# NADH-quinone oxidoreductase subunit F (nuoF) in Bordetella pertussis

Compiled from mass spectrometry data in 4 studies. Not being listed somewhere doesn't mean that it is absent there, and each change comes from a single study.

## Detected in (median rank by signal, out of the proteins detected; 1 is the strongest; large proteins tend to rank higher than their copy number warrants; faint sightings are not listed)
- cultured cells; #330 of 1500 (4 studies, 150 to 600)

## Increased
- Bordetella pertussis Tohama I cultured in Steiner-Scholte medium; hfq deletion vs wild type, both in iron-depleted medium: 11-fold (n=4)
- Bordetella pertussis Tohama I cultured in Steiner-Scholte medium; iron-depleted vs iron-replete medium, hfq mutant: 4-fold (n=4)

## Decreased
- Bordetella pertussis Tohama I cultured in Steiner-Scholte medium; iron-depleted vs iron-replete medium, wild type: 2.8-fold (n=4)
- TCA-precipitated culture supernatant of Bordetella pertussis Tohama I grown in Stainer-Scholte medium; JN1 rplN 5'-UTR mutant vs wild type: 1.8-fold (n=3)